== Small molecules in cultured mouse macrophages not exposed to dead cells (4 h, positive ion mode) ==

Mouse macrophages were grown in culture and served as unexposed controls in an experiment where other wells were fed heat-killed (necrotic) human Jurkat T cells. Their intracellular small molecules were extracted and measured by liquid chromatography–mass spectrometry in positive ion mode, which favours amines, amino acids and nucleobases.

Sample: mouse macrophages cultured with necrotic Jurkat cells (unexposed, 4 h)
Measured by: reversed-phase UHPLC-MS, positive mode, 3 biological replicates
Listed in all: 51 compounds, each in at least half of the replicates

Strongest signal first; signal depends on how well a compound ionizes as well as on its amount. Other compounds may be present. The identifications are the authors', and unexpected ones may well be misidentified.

Choline
Spermidine
Creatine
Valine
Acetylcholine
Proline
Nicotinamide
Spermine
Glycine
AMP
5-Oxoproline
Putrescine
Glutamic acid
Taurine
Leucine
Citrulline
Dimethylglycine
Alanine
Adenosine
Glutamine
Phosphocreatine
Anthranilic acid
trans-4-Hydroxyproline
N6-Methyllysine
Cysteine
Hypoxanthine
Adenine
Arginine
Tyrosine
Creatinine
Aspartic acid
Threonine
Cytidine
Pantothenol
Lysine
NAD+
Tryptophan
S-Adenosylmethionine
Picolinic acid
Phenylalanine
Allantoic acid
Ergothioneine
Cysteinylglycine
Serine
Norepinephrine
Methionine
Asparagine
Thymine
CMP
gamma-Glutamyl-gamma-aminobutyric acid
Methionine sulfoxide

Choline and the polyamine spermidine are among the strongest signals, alongside creatine and acetylcholine. Spermine and putrescine, other members of the polyamine pathway that branches from arginine and ornithine, are also detected.